PBANKA_0417700 (alpha tubulin 1) in Plasmodium berghei

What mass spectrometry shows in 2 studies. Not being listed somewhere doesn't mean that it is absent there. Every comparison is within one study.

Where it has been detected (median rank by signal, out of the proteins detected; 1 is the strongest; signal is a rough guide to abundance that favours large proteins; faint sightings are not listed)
zygotes | rank 12 of 1200 (1 study)
salivary gland (Anopheles gambiae with Plasmodium berghei) | rank 390 of 3000 (1 study)

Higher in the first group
Plasmodium berghei infection vs uninfected, in salivary glands of adult female Anopheles gambiae mosquitoes: quantified only in P. berghei infected (n=3)